== Ponsin (Sorbs1) proximity partners (BioID) in mouse pancreatic fibroblasts ==

A mouse pancreatic fibroblast line (im-PSC-C2) expressed ponsin, the product of the Sorbs1 gene, fused to the promiscuous biotin ligase BirA*. Biotinylated neighbours were captured on streptavidin and compared with captures from cells expressing BirA* alone. Ponsin is an SH3-domain adaptor that binds vinculin and afadin at adhesion sites.

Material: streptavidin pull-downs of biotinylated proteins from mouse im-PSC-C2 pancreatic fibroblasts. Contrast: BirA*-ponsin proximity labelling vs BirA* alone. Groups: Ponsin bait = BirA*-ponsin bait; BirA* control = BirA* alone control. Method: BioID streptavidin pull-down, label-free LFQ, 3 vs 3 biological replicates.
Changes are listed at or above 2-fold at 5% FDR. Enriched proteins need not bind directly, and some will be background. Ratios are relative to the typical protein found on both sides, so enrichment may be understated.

Of 250 proteins compared, 54 were enriched.

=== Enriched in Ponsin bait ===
gene_name	accession	description	fold_change
Sptan1	P16546	Spectrin alpha chain, non-erythrocytic 1	170-fold
Kank2	Q8BX02	KN motif and ankyrin repeat domain-containing protein 2	96-fold
Micall2	Q3TN34	MICAL-like protein 2	55-fold
Vcl	Q64727	Vinculin	33-fold
Peak1	Q69Z38	Inactive tyrosine-protein kinase PEAK1	18-fold
Flnc	Q8VHX6	Filamin-C	15-fold
Afdn	Q9QZQ1	Afadin	13-fold
Tjp1	P39447	Tight junction protein 1	12-fold
Zyx	Q62523	Zyxin	9.6-fold
Shroom4	Q1W617	Protein Shroom4	9.1-fold
Limd1	Q9QXD8	LIM domain-containing protein 1	8.9-fold
Lpp	Q8BFW7	Lipoma-preferred partner homolog	8-fold
Erbin	Q80TH2	Erbin	7.6-fold
Tns3	Q5SSZ5	Tensin-3	6.4-fold
Tln1	P26039	Talin-1	5-fold
Pdlim5	Q8CI51	PDZ and LIM domain protein 5	4.9-fold
Luzp1	Q8R4U7	Leucine zipper protein 1	4.8-fold
Tjp2	Q9Z0U1	Tight junction protein 2	4.8-fold
Flna	Q8BTM8	Filamin-A	4.6-fold
Pdlim1	O70400	PDZ and LIM domain protein 1	4.6-fold
Dst	Q91ZU6	Dystonin	4.3-fold
Raph1	F2Z3U3	Ras association (RalGDS/AF-6) and pleckstrin homology domains 1	4.3-fold
Flnb	Q80X90	Filamin-B	4.1-fold
Utrn	E9Q6R7	Utrophin	3.6-fold
Sipa1	P46062	Signal-induced proliferation-associated protein 1	2.9-fold
Prrc2a	Q7TSC1	Protein PRRC2A	2.8-fold
Lima1	Q9ERG0	LIM domain and actin-binding protein 1	2.7-fold
Erc1	Q99MI1	ELKS/Rab6-interacting/CAST family member 1	2.6-fold
Synj1	Q8CHC4	Synaptojanin-1	2.5-fold
Macf1	Q9QXZ0	Microtubule-actin cross-linking factor 1, isoforms 1/2/3/4	2.4-fold
Tnks1bp1	P58871	182 kDa tankyrase-1-binding protein	2.2-fold

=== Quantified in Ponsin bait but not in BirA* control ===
gene	accession	protein_name	replicates_detected
Sorbs1	Q62417	Sorbin and SH3 domain-containing protein 1	3/3
Arhgef17	Q80U35	Rho guanine nucleotide exchange factor 17	3/3
Sipa1l1	Q8C0T5	Signal-induced proliferation-associated 1-like protein 1	3/3
Lmo7	E9PYF4	LIM domain only 7	3/3
Fblim1	Q71FD7	Filamin-binding LIM protein 1	3/3
Actn1	Q7TPR4	Alpha-actinin-1	3/3
Tns1	E9Q0S6	Tensin-1	3/3
Palld	Q9ET54	Palladin	3/3
Phldb1	Q6PDH0	Pleckstrin homology-like domain family B member 1	3/3
Lzts2	Q91YU6	Leucine zipper putative tumor suppressor 2	3/3
Actn4	P57780	Alpha-actinin-4	3/3
Nhsl1	Q8CAF4	NHS-like protein 1	3/3
Ppp1r18	Q8BQ30	Phostensin	3/3
Cgn	P59242	Cingulin	3/3
Cttnbp2nl	Q99LJ0	CTTNBP2 N-terminal-like protein	3/3
Ptpn12	P35831	Tyrosine-protein phosphatase non-receptor type 12	3/3
Arhgap21	Q6DFV3	Rho GTPase-activating protein 21	3/3
Ctnna1	P26231	Catenin alpha-1	3/3
Dlg5	E9Q9R9	Disks large homolog 5	3/3
Prag1	Q571I4	Inactive tyrosine-protein kinase PRAG1	3/3
Arhgap32	Q811P8	Rho GTPase-activating protein 32	3/3
Naa25	Q8BWZ3	N-alpha-acetyltransferase 25, NatB auxiliary subunit	3/3
Tprn	A2AI08	Taperin	3/3

Vinculin and afadin, both known ponsin partners, are strongly enriched. Alpha-actinins 1 and 4, palladin and tensin-1 were detected only with the bait. Non-erythroid alpha-spectrin has the largest fold enrichment.